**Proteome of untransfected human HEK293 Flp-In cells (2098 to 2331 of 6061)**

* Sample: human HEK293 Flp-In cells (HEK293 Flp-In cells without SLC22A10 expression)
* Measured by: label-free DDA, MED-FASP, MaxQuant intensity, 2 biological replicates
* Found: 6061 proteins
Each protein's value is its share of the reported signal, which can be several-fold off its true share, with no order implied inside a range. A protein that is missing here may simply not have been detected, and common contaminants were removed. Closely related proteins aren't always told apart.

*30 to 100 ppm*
* ABCC1 – Multidrug resistance-associated protein 1
* ABCC4 – ATP-binding cassette sub-family C member 4
* ABCF2 – ATP-binding cassette sub-family F member 2
* ACACA – Acetyl-CoA carboxylase 1
* ACSF2 – Medium-chain acyl-CoA ligase ACSF2, mitochondrial
* ACSL1 – Long-chain-fatty-acid--CoA ligase 1
* ADRM1 – Proteasomal ubiquitin receptor ADRM1
* AKAP17A – A-kinase anchor protein 17A
* ARF4 – ADP-ribosylation factor 4
* ARF6 – ADP-ribosylation factor 6
* ARG2 – Arginase-2, mitochondrial
* ATP13A1 – Endoplasmic reticulum transmembrane helix translocase
* ATP5MF – ATP synthase F(0) complex subunit f, mitochondrial
* BAX – Apoptosis regulator BAX
* BID – BH3-interacting domain death agonist
* BLVRA – Biliverdin reductase A
* BLVRB – Flavin reductase (NADPH)
* C19orf47 – Uncharacterized protein C19orf47
* C1D – Nuclear nucleic acid-binding protein C1D
* CAMK2D – Calcium/calmodulin-dependent protein kinase type II subunit delta
* CAPZA2 – F-actin-capping protein subunit alpha-2
* CAST – Calpastatin
* CAV1 – Caveolin-1
* CBX2 – Chromobox protein homolog 2
* CBX8 – Chromobox protein homolog 8
* CCDC124 – Coiled-coil domain-containing protein 124
* CCDC43 – Coiled-coil domain-containing protein 43
* CCNT1 – Cyclin-T1
* CD63 – CD63 antigen
* CD9 – CD9 antigen
* CDC40 – Pre-mRNA-processing factor 17
* CDCA8 – Borealin
* CDKAL1 – Threonylcarbamoyladenosine tRNA methylthiotransferase
* CDV3 – Protein CDV3 homolog
* CHID1 – Chitinase domain-containing protein 1
* CHMP4B – Charged multivesicular body protein 4b
* CLUH – Clustered mitochondria protein homolog
* CMSS1 – Protein CMSS1
* CMTR1 – Cap-specific mRNA (nucleoside-2'-O-)-methyltransferase 1
* CNNM3 – Metal transporter CNNM3
* COA7 – Cytochrome c oxidase assembly factor 7
* COX15 – Heme A synthase COX15
* CSK – Tyrosine-protein kinase CSK
* CSRP2 – Cysteine and glycine-rich protein 2
* CWC22 – Pre-mRNA-splicing factor CWC22 homolog
* DCAKD – Dephospho-CoA kinase domain-containing protein
* DDX51 – ATP-dependent RNA helicase DDX51
* DHRS4 – Dehydrogenase/reductase SDR family member 4
* DHRS7 – Dehydrogenase/reductase SDR family member 7
* DHTKD1 – 2-oxoadipate dehydrogenase complex component E1
* DHX38 – Pre-mRNA-splicing factor ATP-dependent RNA helicase PRP16
* DNAAF5 – Dynein axonemal assembly factor 5
* DOCK7 – Dedicator of cytokinesis protein 7
* DPP3 – Dipeptidyl peptidase 3
* ECSIT – Evolutionarily conserved signaling intermediate in Toll pathway, mitochondrial
* EIF1 – Eukaryotic translation initiation factor 1
* EIF2B1 – Translation initiation factor eIF2B subunit alpha
* EIF2B4 – Translation initiation factor eIF2B subunit delta
* ELP1 – Elongator complex protein 1
* EMC3 – ER membrane protein complex subunit 3
* EPHA7 – Ephrin type-A receptor 7
* EXOSC6 – Exosome complex component MTR3
* EXOSC8 – Exosome complex component RRP43
* FAHD2A – Oxaloacetate tautomerase FAHD2A, mitochondrial
* FAM120A – Constitutive coactivator of PPAR-gamma-like protein 1
* FAM3C – Protein FAM3C
* FASTKD5 – FAST kinase domain-containing protein 5, mitochondrial
* FBLL1 – RNA 2'-O-methyltransferase FBLL1
* FTO – Alpha-ketoglutarate-dependent dioxygenase FTO
* FXN – Frataxin, mitochondrial
* GBF1 – Golgi-specific brefeldin A-resistance guanine nucleotide exchange factor 1
* GCDH – Glutaryl-CoA dehydrogenase, mitochondrial
* GHITM – Growth hormone-inducible transmembrane protein
* GNA13 – Guanine nucleotide-binding protein subunit alpha-13
* GNL1 – Guanine nucleotide-binding protein-like 1
* GNPNAT1 – Glucosamine 6-phosphate N-acetyltransferase
* GPHN – Gephyrin
* GSTK1 – Glutathione S-transferase kappa 1
* GTF3C3 – General transcription factor 3C polypeptide 3
* GYS1 – Glycogen [starch] synthase, muscle
* H2BC13 – Histone H2B type 1-L
* HEATR3 – HEAT repeat-containing protein 3
* HIGD2A – HIG1 domain family member 2A, mitochondrial
* HMG20A – High mobility group protein 20A
* HSPA13 – Heat shock 70 kDa protein 13
* HTRA2 – Serine protease HTRA2, mitochondrial
* ICMT – Protein-S-isoprenylcysteine O-methyltransferase
* INTS1 – Integrator complex subunit 1
* INTS3 – Integrator complex subunit 3
* INTS4 – Integrator complex subunit 4
* ISY1 – Pre-mRNA-splicing factor ISY1 homolog
* KHDRBS3 – KH domain-containing, RNA-binding, signal transduction-associated protein 3
* KRAS – GTPase KRas
* LAMP2 – Lysosome-associated membrane glycoprotein 2
* LAMTOR3 – Ragulator complex protein LAMTOR3
* LARP4B – La-related protein 4B
* LCLAT1 – Lysocardiolipin acyltransferase 1
* LEO1 – RNA polymerase-associated protein LEO1
* LIN28B – Protein lin-28 homolog B
* LMF2 – Lipase maturation factor 2
* LPCAT2 – Lysophosphatidylcholine acyltransferase 2
* LSM8 – U6 snRNA-associated Sm-like protein LSm8
* LSR – Lipolysis-stimulated lipoprotein receptor
* LUC7L – Putative RNA-binding protein Luc7-like 1
* LYN – Tyrosine-protein kinase Lyn
* LYPLA2 – Acyl-protein thioesterase 2
* MACROD1 – ADP-ribose glycohydrolase MACROD1
* MAGT1 – Dolichyl-diphosphooligosaccharide--protein glycosyltransferase subunit MAGT1
* MAP2K1 – Dual specificity mitogen-activated protein kinase kinase 1
* MAP4K4 – Mitogen-activated protein kinase kinase kinase kinase 4
* MAT2B – Methionine adenosyltransferase 2 subunit beta
* MBD1 – Methyl-CpG-binding domain protein 1
* MCFD2 – Multiple coagulation factor deficiency protein 2
* ME1 – NADP-dependent malic enzyme
* MECP2 – Methyl-CpG-binding protein 2
* MOSPD2 – Motile sperm domain-containing protein 2
* MPHOSPH8 – M-phase phosphoprotein 8
* MRM3 – rRNA methyltransferase 3, mitochondrial
* MRPL14 – Large ribosomal subunit protein uL14m
* MRPL15 – Large ribosomal subunit protein uL15m
* MRPL40 – Large ribosomal subunit protein mL40
* MRPL44 – Large ribosomal subunit protein mL44
* MRPL47 – Large ribosomal subunit protein uL29m
* MRPL9 – Large ribosomal subunit protein bL9m
* MRPS30 – Large ribosomal subunit protein mL65
* MRPS35 – Small ribosomal subunit protein mS35
* MT-ATP6 – ATP synthase F(0) complex subunit a
* MTAP – S-methyl-5'-thioadenosine phosphorylase
* MTPN – Myotrophin
* MXRA7 – Matrix-remodeling-associated protein 7
* NAA25 – N-alpha-acetyltransferase 25, NatB auxiliary subunit
* NBN – Nibrin
* NCAM1 – Neural cell adhesion molecule 1
* NCAPH – Condensin complex subunit 2
* NDUFA12 – NADH dehydrogenase [ubiquinone] 1 alpha subcomplex subunit 12
* NDUFA2 – NADH dehydrogenase [ubiquinone] 1 alpha subcomplex subunit 2
* NDUFA3 – NADH dehydrogenase [ubiquinone] 1 alpha subcomplex subunit 3
* NDUFB8 – NADH dehydrogenase [ubiquinone] 1 beta subcomplex subunit 8, mitochondrial
* NDUFS5 – NADH dehydrogenase [ubiquinone] iron-sulfur protein 5
* NDUFV2 – NADH dehydrogenase [ubiquinone] flavoprotein 2, mitochondrial
* NECTIN2 – Nectin-2
* NFU1 – NFU1 iron-sulfur cluster scaffold homolog, mitochondrial
* NFXL1 – NF-X1-type zinc finger protein NFXL1
* NHLRC2 – NHL repeat-containing protein 2
* NIT2 – Omega-amidase NIT2
* NLN – Neurolysin, mitochondrial
* NME4 – Nucleoside diphosphate kinase, mitochondrial
* NUCKS1 – Nuclear ubiquitous casein and cyclin-dependent kinase substrate 1
* NUFIP2 – FMR1-interacting protein NUFIP2
* NUP37 – Nucleoporin Nup37
* PAK1IP1 – p21-activated protein kinase-interacting protein 1
* PBK – Lymphokine-activated killer T-cell-originated protein kinase
* PCNP – PEST proteolytic signal-containing nuclear protein
* PDLIM5 – PDZ and LIM domain protein 5
* PFDN1 – Prefoldin subunit 1
* PFDN2 – Prefoldin subunit 2
* PIN1 – Peptidyl-prolyl cis-trans isomerase NIMA-interacting 1
* PLP2 – Proteolipid protein 2
* PM20D2 – Xaa-Arg dipeptidase
* POLR2C – DNA-directed RNA polymerase II subunit RPB3
* POLR2G – DNA-directed RNA polymerase II subunit RPB7
* PPME1 – Protein phosphatase methylesterase 1
* PPP1R7 – Protein phosphatase 1 regulatory subunit 7
* PPP4R3A – Serine/threonine-protein phosphatase 4 regulatory subunit 3A
* PPWD1 – Peptidylprolyl isomerase domain and WD repeat-containing protein 1
* PRKAG1 – 5'-AMP-activated protein kinase subunit gamma-1
* PTBP3 – Polypyrimidine tract-binding protein 3
* PTPN11 – Tyrosine-protein phosphatase non-receptor type 11
* PWP1 – Periodic tryptophan protein 1 homolog
* PYGB – Glycogen phosphorylase, brain form
* QKI – KH domain-containing RNA-binding protein QKI
* RAB12 – Ras-related protein Rab-12
* RAB13 – Ras-related protein Rab-13
* RAB1A – Ras-related protein Rab-1A
* RAB9A – Ras-related protein Rab-9A
* RAP2B – Ras-related protein Rap-2b
* RBBP5 – Retinoblastoma-binding protein 5
* RFTN1 – Raftlin
* RO60 – RNA-binding protein RO60
* RPF1 – Ribosome production factor 1
* RPRD2 – Regulation of nuclear pre-mRNA domain-containing protein 2
* RPS6KA3 – Ribosomal protein S6 kinase alpha-3
* RSF1 – Remodeling and spacing factor 1
* SBDS – Ribosome maturation protein SBDS
* SCCPDH – Saccharopine dehydrogenase-like oxidoreductase
* SCIN – Scinderin
* SDAD1 – Protein SDA1 homolog
* SFSWAP – Splicing factor, suppressor of white-apricot homolog
* SFXN4 – Sideroflexin-4
* SLK – STE20-like serine/threonine-protein kinase
* SMC6 – Structural maintenance of chromosomes protein 6
* SNX9 – Sorting nexin-9
* SPCS1 – Signal peptidase complex subunit 1
* SPCS3 – Signal peptidase complex subunit 3
* SPTLC1 – Serine palmitoyltransferase 1
* SRP19 – Signal recognition particle 19 kDa protein
* SRSF12 – Serine/arginine-rich splicing factor 12
* STX12 – Syntaxin-12
* STX4 – Syntaxin-4
* TERF2IP – Telomeric repeat-binding factor 2-interacting protein 1
* TFIP11 – Tuftelin-interacting protein 11
* THOP1 – Thimet oligopeptidase
* TIMMDC1 – Complex I assembly factor TIMMDC1, mitochondrial
* TMCO1 – Calcium load-activated calcium channel
* TMEM165 – Putative divalent cation/proton antiporter TMEM165
* TMEM70 – Transmembrane protein 70, mitochondrial
* TNPO2 – Transportin-2
* TNPO3 – Transportin-3
* TRMT112 – Multifunctional methyltransferase subunit TRM112-like protein
* TSNAX – Translin-associated protein X
* TSR1 – Pre-rRNA-processing protein TSR1 homolog
* TXN2 – Thioredoxin, mitochondrial
* TXNL4A – Thioredoxin-like protein 4A
* UAP1 – UDP-N-acetylhexosamine pyrophosphorylase
* UBA3 – NEDD8-activating enzyme E1 catalytic subunit
* UBL5 – Ubiquitin-like protein 5
* UFC1 – Ubiquitin-fold modifier-conjugating enzyme 1
* UFD1 – Ubiquitin recognition factor in ER-associated degradation protein 1
* UQCC2 – Ubiquinol-cytochrome c reductase complex assembly factor 2
* USP48 – Ubiquitin carboxyl-terminal hydrolase 48
* UTRN – Utrophin
* VBP1 – Prefoldin subunit 3
* VMP1 – Vacuole membrane protein 1
* VPS29 – Vacuolar protein sorting-associated protein 29
* VPS4B – Vacuolar protein sorting-associated protein 4B
* VWA8 – von Willebrand factor A domain-containing protein 8
* WRNIP1 – ATPase WRNIP1
* WTAP – Pre-mRNA-splicing regulator WTAP
* XRCC1 – DNA repair protein XRCC1
* ZC3H13 – Zinc finger CCCH domain-containing protein 13
* ZC3H4 – Zinc finger CCCH domain-containing protein 4
* ZCCHC8 – Zinc finger CCHC domain-containing protein 8
* ZMYM2 – Zinc finger MYM-type protein 2
* ZNF346 – Zinc finger protein 346